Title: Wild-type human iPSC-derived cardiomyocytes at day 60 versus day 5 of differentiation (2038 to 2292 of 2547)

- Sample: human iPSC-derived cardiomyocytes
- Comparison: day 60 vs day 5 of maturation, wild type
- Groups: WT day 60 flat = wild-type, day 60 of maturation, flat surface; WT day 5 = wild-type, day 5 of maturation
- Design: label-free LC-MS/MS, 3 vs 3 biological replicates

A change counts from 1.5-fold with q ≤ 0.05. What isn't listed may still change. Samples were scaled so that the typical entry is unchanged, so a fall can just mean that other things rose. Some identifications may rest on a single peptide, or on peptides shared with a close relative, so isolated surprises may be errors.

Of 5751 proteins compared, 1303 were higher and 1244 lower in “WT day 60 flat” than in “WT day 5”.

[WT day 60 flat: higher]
Gene,Factor
DPYSL3,3.3-fold
UCHL3,3.3-fold
SCARB2,3.3-fold
SLC25A10,3.3-fold
PHKA1,3.3-fold
TMEM126A,3.3-fold
TAGLN,3.3-fold
ITGA2,3.3-fold
SLC25A26,3.3-fold
XPNPEP3,3.3-fold
MRPS22,3.2-fold
ITGAV,3.2-fold
WIPI1,3.2-fold
PPOX,3.2-fold
PDSS2,3.2-fold
NDUFAF4,3.2-fold
FLOT1,3.2-fold
ATP1A1,3.2-fold
WDR37,3.2-fold
TBC1D17,3.2-fold
ARMCX1,3.2-fold
VDAC2,3.2-fold
DHTKD1,3.2-fold
SORT1,3.2-fold
MECP2,3.2-fold
PARS2,3.2-fold
ADD1,3.2-fold
CALD1,3.2-fold
MAPKBP1,3.2-fold
SS18,3.1-fold
GBF1,3.1-fold
PLEC,3.1-fold
CLPB,3.1-fold
GLRX2,3.1-fold
EPHX2,3.1-fold
ERBB2,3.1-fold
RHOC,3.1-fold
TTN,3.1-fold
MVK,3.1-fold
FIS1,3.1-fold
ABCD3,3.1-fold
MPI,3.1-fold
DNAJC11,3.1-fold
TACC2,3.1-fold
CYCS,3.1-fold
RABEP1,3.1-fold
UGP2,3.1-fold
NIT2,3.1-fold
SRPRA,3.1-fold
COL1A1,3.1-fold
HMGCL,3.1-fold
DST,3.1-fold
PITRM1,3.1-fold
MRPL24,3-fold
ZSCAN18,3-fold
DSTN,3-fold
TMX3,3-fold
CHCHD6,3-fold
H3-7,3-fold
CPOX,3-fold
CCDC141,3-fold
RAP1GDS1,3-fold
PDCD6IP,3-fold
CMC1,3-fold
EPHA2,3-fold
CNP,3-fold
PCMTD1,3-fold
UBE2B,3-fold
RUSF1,3-fold
PTGES2,3-fold
PGK1,3-fold
MRPS16,2.9-fold
MRPL46,2.9-fold
PREP,2.9-fold
HP1BP3,2.9-fold
MRPL10,2.9-fold
MRPS28,2.9-fold
TIMM21,2.9-fold
EPPK1,2.9-fold
PCMT1,2.9-fold
CTSZ,2.9-fold
TIMM44,2.9-fold
DARS2,2.9-fold
SDHC,2.9-fold
WARS2,2.9-fold
RNF31,2.9-fold
PGRMC2,2.9-fold
ANKRD13A,2.9-fold
EPHB3,2.9-fold
PCCB,2.8-fold
UQCRB,2.8-fold
SMPDL3B,2.8-fold
ASPN,2.8-fold
RAI14,2.8-fold
SPTAN1,2.8-fold
IMPA1,2.8-fold
RBM12B,2.8-fold
ACAA2,2.8-fold
FAHD2B,2.8-fold
MTX2,2.8-fold
HIBCH,2.8-fold
TES,2.8-fold
PMVK,2.8-fold
CCDC73,2.8-fold
RABGAP1,2.8-fold
PLXNB2,2.8-fold
MIF,2.8-fold
NDUFA6,2.8-fold
ITGB1,2.8-fold
MRPL16,2.8-fold
SCAI,2.8-fold
SCRN2,2.8-fold
L2HGDH,2.8-fold
ELMO2,2.7-fold
MRPS35,2.7-fold
TFAM,2.7-fold
NDUFB7,2.7-fold
MRPS25,2.7-fold
GALNT2,2.7-fold
TSFM,2.7-fold
AGK,2.7-fold
FLOT2,2.7-fold
SORD,2.7-fold
ADH5,2.7-fold
NUDT16L1,2.7-fold
AK2,2.7-fold
PSMD2,2.7-fold
CYB5A,2.7-fold

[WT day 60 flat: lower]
Gene name,Factor
CERT1,2.3-fold
YLPM1,2.3-fold
ACSS3,2.3-fold
DDX3X,2.3-fold
WDR5,2.3-fold
DDX5,2.3-fold
RPS26,2.3-fold
NPC2,2.3-fold
NUP35,2.3-fold
DHX15,2.3-fold
URB2,2.3-fold
PDS5A,2.3-fold
RBM25,2.3-fold
NUP93,2.3-fold
DDRGK1,2.3-fold
U2AF1,2.3-fold
MAP3K4,2.3-fold
SRSF5,2.3-fold
CACYBP,2.3-fold
RACK1,2.3-fold
PPWD1,2.3-fold
DNMBP,2.2-fold
TRIM28,2.2-fold
COTL1,2.2-fold
CREG1,2.2-fold
CRTAP,2.2-fold
CSE1L,2.2-fold
IDH1,2.2-fold
SDF2L1,2.2-fold
PMM2,2.2-fold
PGM3,2.2-fold
TBPL1,2.2-fold
RAE1,2.2-fold
PCBP2,2.2-fold
TSR2,2.2-fold
HNRNPAB,2.2-fold
SSB,2.2-fold
RPA1,2.2-fold
MRE11,2.2-fold
VWA5A,2.2-fold
NUP133,2.2-fold
PRP4K,2.2-fold
RPL7,2.2-fold
HNRNPH1,2.2-fold
HYOU1,2.2-fold
UROD,2.2-fold
NAA25,2.2-fold
RAD50,2.2-fold
RBM39,2.2-fold
POR,2.2-fold
PALS2,2.2-fold
RPL6,2.2-fold
SNX9,2.2-fold
EIF3A,2.2-fold
SRSF7,2.2-fold
SNRPD3,2.1-fold
SNRPD1,2.1-fold
KIF3A,2.1-fold
GMEB2,2.1-fold
LRRC40,2.1-fold
IPO5,2.1-fold
RPL23A,2.1-fold
SYNCRIP,2.1-fold
POGZ,2.1-fold
PPP1R8,2.1-fold
EFTUD2,2.1-fold
GNPDA1,2.1-fold
OGA,2.1-fold
ARMC6,2.1-fold
SF3A3,2.1-fold
DCPS,2.1-fold
INTS3,2.1-fold
ARHGEF2,2.1-fold
AAMP,2.1-fold
ASMTL,2.1-fold
RPL12,2.1-fold
RPL14,2.1-fold
PRPF6,2.1-fold
RNF41,2.1-fold
ENAH,2.1-fold
RPSA,2.1-fold
POLR2C,2.1-fold
MAGOH,2.1-fold
MGME1,2.1-fold
SF3B2,2.1-fold
WDR26,2.1-fold
ACTL6A,2.1-fold
CUL4A,2.1-fold
CCAR2,2.1-fold
ATIC,2.1-fold
LGR4,2.1-fold
PES1,2.1-fold
WARS1,2.1-fold
RNPEP,2-fold
CFAP20,2-fold
CCDC47,2-fold
AQR,2-fold
NME7,2-fold
GPD2,2-fold
NUDC,2-fold
INPP5A,2-fold
MTA2,2-fold
SMC3,2-fold
NAMPT,2-fold
KHSRP,2-fold
RPL10A,2-fold
NME1-NME2,2-fold
RANGAP1,2-fold
ATP6V1A,2-fold
GLYR1,2-fold
EIF4G1,2-fold
RPL10,2-fold
ESYT1,2-fold
UPF1,2-fold
RPS7,2-fold
EEF1G,2-fold
UBAP2L,2-fold
PABPC1,2-fold
FLNA,2-fold
RPL27A,1.9-fold
TXNDC12,1.9-fold
POLR1A,1.9-fold
EIF3I,1.9-fold
NCL,1.9-fold
HNRNPM,1.9-fold
PPID,1.9-fold
PTK7,1.9-fold